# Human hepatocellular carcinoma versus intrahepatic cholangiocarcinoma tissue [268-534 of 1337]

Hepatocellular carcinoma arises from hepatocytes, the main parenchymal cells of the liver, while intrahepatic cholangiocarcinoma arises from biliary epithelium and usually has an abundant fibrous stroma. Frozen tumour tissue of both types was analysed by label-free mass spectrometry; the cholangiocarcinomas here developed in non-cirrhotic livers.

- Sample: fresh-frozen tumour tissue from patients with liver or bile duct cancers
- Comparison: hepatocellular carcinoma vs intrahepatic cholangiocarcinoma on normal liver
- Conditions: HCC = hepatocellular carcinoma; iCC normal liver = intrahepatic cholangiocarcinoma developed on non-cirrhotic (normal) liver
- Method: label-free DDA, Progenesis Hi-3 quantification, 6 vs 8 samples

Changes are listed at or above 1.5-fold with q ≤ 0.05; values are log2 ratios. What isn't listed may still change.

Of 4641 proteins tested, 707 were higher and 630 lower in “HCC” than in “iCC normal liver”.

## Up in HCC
- FMO4 – Dimethylaniline monooxygenase [N-oxide-forming] 4: +3.1
- PCYT2 – Ethanolamine-phosphate cytidylyltransferase: +3.1
- SLC25A18 – Mitochondrial glutamate carrier 2: +3.1
- GSTA1 – Glutathione S-transferase A1: +3.1
- SFXN5 – Sideroflexin-5: +3.1
- ACSS3 – Acyl-CoA synthetase short-chain family member 3, mitochondrial: +3.1
- MBL2 – Mannose-binding protein C: +3.1
- APOL3 – Apolipoprotein L3: +3.1
- SIGMAR1 – Sigma non-opioid intracellular receptor 1: +3.1
- HGD – Homogentisate 1,2-dioxygenase: +3.1
- CYB5A – Cytochrome b5: +3.1
- TMEM143 – Transmembrane protein 143: +3.1
- MTARC1 – Mitochondrial amidoxime-reducing component 1: +3.1
- ACSL6 – Long-chain-fatty-acid--CoA ligase 6: +3.1
- LIPC – Hepatic triacylglycerol lipase: +3.0
- CYP4A22 – Cytochrome P450 4A22: +3.0
- DPYS – Dihydropyrimidinase: +3.0
- C2 – Complement C2: +3.0
- RDH16 – Retinol dehydrogenase 16: +3.0
- POR – NADPH--cytochrome P450 reductase: +3.0
- CD36 – Platelet glycoprotein 4: +3.0
- UGT1A9 – UDP-glucuronosyltransferase 1A9: +3.0
- MMAB – Corrinoid adenosyltransferase MMAB: +3.0
- GPAM – Glycerol-3-phosphate acyltransferase 1, mitochondrial: +3.0
- ST6GAL1 – Beta-galactoside alpha-2,6-sialyltransferase 1: +2.9
- GATM – Glycine amidinotransferase, mitochondrial: +2.9
- SORD – Sorbitol dehydrogenase: +2.9
- KMO – Kynurenine 3-monooxygenase: +2.9
- BAAT – Bile acid-CoA:amino acid N-acyltransferase: +2.9
- CYP4F22 – Ultra-long-chain fatty acid omega-hydroxylase: +2.9
- CYP4V2 – Cytochrome P450 4V2: +2.9
- MTHFS – 5-formyltetrahydrofolate cyclo-ligase: +2.9
- ACAD11 – Acyl-CoA dehydrogenase family member 11: +2.8
- IDI1 – Isopentenyl-diphosphate Delta-isomerase 1: +2.8
- SCARB1 – Scavenger receptor class B member 1: +2.8
- ACAT2 – Acetyl-CoA acetyltransferase, cytosolic: +2.8
- FAH – Fumarylacetoacetase: +2.8
- PIR – Pirin: +2.8
- ASGR2 – Asialoglycoprotein receptor 2: +2.8
- CES3 – Carboxylesterase 3: +2.8
- SCCPDH – Saccharopine dehydrogenase-like oxidoreductase: +2.8
- ACY1 – Aminoacylase-1: +2.8
- VSNL1 – Visinin-like protein 1: +2.8
- BHMT2 – S-methylmethionine--homocysteine S-methyltransferase BHMT2: +2.8
- NDRG2 – Protein NDRG2: +2.8
- ALDH8A1 – 2-aminomuconic semialdehyde dehydrogenase: +2.8
- CRYL1 – Lambda-crystallin homolog: +2.8
- ENPP3 – Ectonucleotide pyrophosphatase/phosphodiesterase family member 3: +2.7
- CYP4F12 – Cytochrome P450 4F12: +2.7
- AGMAT – Guanidino acid hydrolase, mitochondrial: +2.7
- SLC16A1 – Monocarboxylate transporter 1: +2.7
- ACSL5 – Long-chain-fatty-acid--CoA ligase 5: +2.7
- MGST1 – Microsomal glutathione S-transferase 1: +2.7
- GGCX – Vitamin K-dependent gamma-carboxylase: +2.7
- PECR – Peroxisomal trans-2-enoyl-CoA reductase: +2.7
- ECHDC3 – Enoyl-CoA hydratase domain-containing protein 3, mitochondrial: +2.7
- GDE1 – Glycerophosphodiester phosphodiesterase 1: +2.7
- PPP6R2 – Serine/threonine-protein phosphatase 6 regulatory subunit 2: +2.7
- DHRS4 – Dehydrogenase/reductase SDR family member 4: +2.7
- ADH6 – Alcohol dehydrogenase 6: +2.7
- ADH1A – Alcohol dehydrogenase 1A: +2.7
- BDH1 – D-beta-hydroxybutyrate dehydrogenase, mitochondrial: +2.7
- FTCD – Formimidoyltransferase-cyclodeaminase: +2.6
- CAT – Catalase: +2.6
- PCK2 – Phosphoenolpyruvate carboxykinase [GTP], mitochondrial: +2.6
- SLC2A2 – Solute carrier family 2, facilitated glucose transporter member 2: +2.6
- STEAP3 – Metalloreductase STEAP3: +2.6
- PRXL2A – Peroxiredoxin-like 2A: +2.6
- CEBPZOS – Protein CEBPZOS: +2.6
- ADI1 – Acireductone dioxygenase: +2.6
- PON3 – Serum paraoxonase/lactonase 3: +2.6
- AIG1 – Androgen-induced gene 1 protein: +2.6
- ADH4 – All-trans-retinol dehydrogenase [NAD(+)] ADH4: +2.6
- ENTPD5 – Nucleoside diphosphate phosphatase ENTPD5: +2.6
- SLC25A10 – Mitochondrial dicarboxylate carrier: +2.6
- CYP51A1 – Lanosterol 14-alpha demethylase: +2.6
- HSD17B4 – Peroxisomal multifunctional enzyme type 2: +2.6
- MUC21 – Mucin-21: +2.5
- PSAT1 – Phosphoserine aminotransferase: +2.5
- AGMO – Alkylglycerol monooxygenase: +2.5
- EPHX2 – Bifunctional epoxide hydrolase 2: +2.5
- ACOT1 – Acyl-coenzyme A thioesterase 1: +2.5
- REEP6 – Receptor expression-enhancing protein 6: +2.5
- GLRX – Glutaredoxin-1: +2.5
- MTHFD1 – C-1-tetrahydrofolate synthase, cytoplasmic: +2.5
- A1CF – APOBEC1 complementation factor: +2.5
- APOC3 – Apolipoprotein C-III: +2.5
- ACSF2 – Medium-chain acyl-CoA ligase ACSF2, mitochondrial: +2.5
- SERPINA7 – Thyroxine-binding globulin: +2.5
- BHMT – Betaine--homocysteine S-methyltransferase 1: +2.5
- SLC25A13 – Electrogenic aspartate/glutamate antiporter SLC25A13, mitochondrial: +2.5
- SLC35D1 – Nucleotide sugar transporter SLC35D1: +2.5
- HSDL2 – Hydroxysteroid dehydrogenase-like protein 2: +2.5
- ALDH1A1 – Aldehyde dehydrogenase 1A1: +2.5
- RIDA – 2-iminobutanoate/2-iminopropanoate deaminase: +2.5
- TKFC – Triokinase/FMN cyclase: +2.4
- DHCR7 – 7-dehydrocholesterol reductase: +2.4
- GLDC – Glycine dehydrogenase (decarboxylating), mitochondrial: +2.4
- AOX1 – Aldehyde oxidase: +2.4
- GALK1 – Galactokinase: +2.4
- MVK – Mevalonate kinase: +2.4
- SQLE – Squalene monooxygenase: +2.4
- ABCB11 – Bile salt export pump: +2.4
- UPB1 – Beta-ureidopropionase: +2.4
- OPA3 – Optic atrophy 3 protein: +2.4
- ISOC2 – Isochorismatase domain-containing protein 2: +2.4
- ADH1B – All-trans-retinol dehydrogenase [NAD(+)] ADH1B: +2.4
- AS3MT – Arsenite methyltransferase: +2.4
- PET117 – Protein PET117 homolog, mitochondrial: +2.4
- FADS1 – Acyl-CoA (8-3)-desaturase: +2.4
- MPST – 3-mercaptopyruvate sulfurtransferase: +2.4
- TMT1A – Thiol S-methyltransferase TMT1A: +2.4
- SELENBP1 – Methanethiol oxidase: +2.4
- MSMO1 – Methylsterol monooxygenase 1: +2.4
- CYP4A11 – Cytochrome P450 4A11: +2.4
- GCDH – Glutaryl-CoA dehydrogenase, mitochondrial: +2.4
- IQGAP2 – Ras GTPase-activating-like protein IQGAP2: +2.3
- H6PD – GDH/6PGL endoplasmic bifunctional protein: +2.3
- EIF4B – Eukaryotic translation initiation factor 4B: +2.3
- FUT2 – Galactoside alpha-(1,2)-fucosyltransferase 2: +2.3
- MRPS2 – Small ribosomal subunit protein uS2m: +2.3
- HSD17B13 – 17-beta-hydroxysteroid dehydrogenase 13: +2.3
- SEC14L2 – SEC14-like protein 2: +2.3
- C8orf82 – UPF0598 protein C8orf82: +2.3
- QDPR – Dihydropteridine reductase: +2.3
- PARS2 – Probable proline--tRNA ligase, mitochondrial: +2.3
- AKR1C3 – Aldo-keto reductase family 1 member C3: +2.3
- GPHN – Gephyrin: +2.3
- CBR1 – Carbonyl reductase [NADPH] 1: +2.3
- MSRA – Mitochondrial peptide methionine sulfoxide reductase: +2.3
- UGDH – UDP-glucose 6-dehydrogenase: +2.3
- GNAO1 – Guanine nucleotide-binding protein G(o) subunit alpha: +2.3
- CRAT – Carnitine O-acetyltransferase: +2.3

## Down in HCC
- TLR2 – Toll-like receptor 2: -2.6
- TMED3 – Transmembrane emp24 domain-containing protein 3: -2.6
- GTF3C4 – General transcription factor 3C polypeptide 4: -2.6
- TRIP12 – E3 ubiquitin-protein ligase TRIP12: -2.6
- CTSH – Pro-cathepsin H: -2.6
- CD63 – CD63 antigen: -2.5
- PALM – Paralemmin-1: -2.5
- TMSB10 – Thymosin beta-10: -2.5
- CYBRD1 – Plasma membrane ascorbate-dependent reductase CYBRD1: -2.5
- AGRN – Agrin: -2.5
- CDCP1 – CUB domain-containing protein 1: -2.5
- ANTXR2 – Anthrax toxin receptor 2: -2.5
- NOC4L – Nucleolar complex protein 4 homolog: -2.5
- PKN1 – Serine/threonine-protein kinase N1: -2.5
- TUBGCP2 – Gamma-tubulin complex component 2: -2.5
- LAMC3 – Laminin subunit gamma-3: -2.5
- FCN1 – Ficolin-1: -2.5
- MACROH2A2 – Core histone macro-H2A.2: -2.5
- BLMH – Bleomycin hydrolase: -2.5
- COL1A2 – Collagen alpha-2(I) chain: -2.5
- BGN – Biglycan: -2.5
- SETX – Probable helicase senataxin: -2.5
- FLNA – Filamin-A: -2.4
- PTPRK – Receptor-type tyrosine-protein phosphatase kappa: -2.4
- APOBEC3C – DNA dC->dU-editing enzyme APOBEC-3C: -2.4
- SRRM2 – Serine/arginine repetitive matrix protein 2: -2.4
- NFXL1 – NF-X1-type zinc finger protein NFXL1: -2.4
- MMP9 – Matrix metalloproteinase-9: -2.4
- TBL1XR1 – F-box-like/WD repeat-containing protein TBL1XR1: -2.4
- IGHM – Immunoglobulin heavy constant mu: -2.4
- GCA – Grancalcin: -2.4
- S100A11 – Protein S100-A11: -2.4
- COL12A1 – Collagen alpha-1(XII) chain: -2.4
- MYADM – Myeloid-associated differentiation marker: -2.4
- SLC5A1 – Sodium/glucose cotransporter 1: -2.4
- C1QC – Complement C1q subcomponent subunit C: -2.4
- ENG – Endoglin: -2.4
- EPHA2 – Ephrin type-A receptor 2: -2.4
- TAGLN – Transgelin: -2.4
- LRRC25 – Leucine-rich repeat-containing protein 25: -2.4
- NSUN5 – 28S rRNA (cytosine-C(5))-methyltransferase: -2.4
- LTBP1 – Latent-transforming growth factor beta-binding protein 1: -2.4
- ANXA8 – Annexin A8: -2.3
- ALDOA – Fructose-bisphosphate aldolase A: -2.3
- IFI16 – Gamma-interferon-inducible protein 16: -2.3
- MYOF – Myoferlin: -2.3
- GPX3 – Glutathione peroxidase 3: -2.3
- PLXNA1 – Plexin-A1: -2.3
- SRSF11 – Serine/arginine-rich splicing factor 11: -2.3
- CRIP2 – Cysteine-rich protein 2: -2.3
- LGALS3BP – Galectin-3-binding protein: -2.3
- CYB561 – Transmembrane ascorbate-dependent reductase CYB561: -2.3
- ITGA4 – Integrin alpha-4: -2.3
- BAZ1B – Tyrosine-protein kinase BAZ1B: -2.3
- LGALS1 – Galectin-1: -2.3
- VIM – Vimentin: -2.3
- TMEM109 – Voltage-gated monoatomic cation channel TMEM109: -2.3
- PDGFD – Platelet-derived growth factor D: -2.2
- GTPBP4 – GTP-binding protein 4: -2.2
- MICALL2 – MICAL-like protein 2: -2.2
- RHBDF1 – Inactive rhomboid protein 1: -2.2
- CIB1 – Calcium and integrin-binding protein 1: -2.2
- PCYOX1L – Prenylcysteine oxidase 1-like: -2.2
- ANK3 – Ankyrin-3: -2.2
- APOBR – Apolipoprotein B receptor: -2.2
- DAB2 – Disabled homolog 2: -2.2
- ACSS1 – Acetyl-coenzyme A synthetase 2-like, mitochondrial: -2.2
- PTPRE – Receptor-type tyrosine-protein phosphatase epsilon: -2.2
- TPBG – Trophoblast glycoprotein: -2.2
- C7 – Complement component C7: -2.2
- COL14A1 – Collagen alpha-1(XIV) chain: -2.2
- PAK1 – Serine/threonine-protein kinase PAK 1: -2.2
- S100A13 – Protein S100-A13: -2.2
- TOR4A – Torsin-4A: -2.2
- TNC – Tenascin: -2.2
- FRYL – Protein furry homolog-like: -2.2
- BRD3 – Bromodomain-containing protein 3: -2.2
- HIP1R – Huntingtin-interacting protein 1-related protein: -2.2
- RAB11FIP1 – Rab11 family-interacting protein 1: -2.2
- TUBB6 – Tubulin beta-6 chain: -2.2
- TES – Testin: -2.2
- AZU1 – Azurocidin: -2.2
- LAMB1 – Laminin subunit beta-1: -2.2
- MYO1F – Unconventional myosin-If: -2.2
- PKP4 – Plakophilin-4: -2.2
- QSOX1 – Sulfhydryl oxidase 1: -2.1
- RGS19 – Regulator of G-protein signaling 19: -2.1
- CSGALNACT2 – Chondroitin sulfate N-acetylgalactosaminyltransferase 2: -2.1
- TPM1 – Tropomyosin alpha-1 chain: -2.1
- KRT7 – Keratin, type II cytoskeletal 7: -2.1
- DES – Desmin: -2.1
- LRRC32 – Transforming growth factor beta activator LRRC32: -2.1
- SRI – Sorcin: -2.1
- MFAP4 – Microfibril-associated glycoprotein 4: -2.1
- NCAM1 – Neural cell adhesion molecule 1: -2.1
- IGLV3-21 – Immunoglobulin lambda variable 3-21: -2.1
- P2RX4 – P2X purinoceptor 4: -2.1
- MYH11 – Myosin-11: -2.1
- CDH11 – Cadherin-11: -2.1
- MAP1B – Microtubule-associated protein 1B: -2.1
- EDIL3 – EGF-like repeat and discoidin I-like domain-containing protein 3: -2.1
- TSR1 – Pre-rRNA-processing protein TSR1 homolog: -2.1
- PAWR – PRKC apoptosis WT1 regulator protein: -2.1
- C1orf198 – Uncharacterized protein C1orf198: -2.1
- PROM1 – Prominin-1: -2.1
- CD9 – CD9 antigen: -2.1
- UBA2 – SUMO-activating enzyme subunit 2: -2.1
- AATF – Protein AATF: -2.1
- SMARCA4 – SWI/SNF-related matrix-associated actin-dependent regulator of chromatin subfamily A member 4: -2.1
- CALD1 – Caldesmon: -2.1
- NUP43 – Nucleoporin Nup43: -2.1
- ITIH5 – Inter-alpha-trypsin inhibitor heavy chain H5: -2.0
- GSN – Gelsolin: -2.0
- TPM4 – Tropomyosin alpha-4 chain: -2.0
- AKAP13 – A-kinase anchor protein 13: -2.0
- ERC1 – ELKS/Rab6-interacting/CAST family member 1: -2.0
- VPS18 – Vacuolar protein sorting-associated protein 18 homolog: -2.0
- SEPTIN11 – Septin-11: -2.0
- CD276 – CD276 antigen: -2.0
- FAM83H – Protein FAM83H: -2.0
- GSTP1 – Glutathione S-transferase P: -2.0
- LAD1 – Ladinin-1: -2.0
- MYO6 – Unconventional myosin-VI: -2.0
- LDHB – L-lactate dehydrogenase B chain: -2.0
- LIMA1 – LIM domain and actin-binding protein 1: -2.0
- EPS15L1 – Epidermal growth factor receptor substrate 15-like 1: -2.0
- SLC12A2 – Solute carrier family 12 member 2: -2.0
- PXN – Paxillin: -2.0
- FAP – Prolyl endopeptidase FAP: -2.0
- ITPR1 – Inositol 1,4,5-trisphosphate-gated calcium channel ITPR1: -2.0
- TCIRG1 – V-type proton ATPase 116 kDa subunit a 3: -2.0
- ITGA2 – Integrin alpha-2: -2.0
- NID2 – Nidogen-2: -2.0
- EFNB1 – Ephrin-B1: -2.0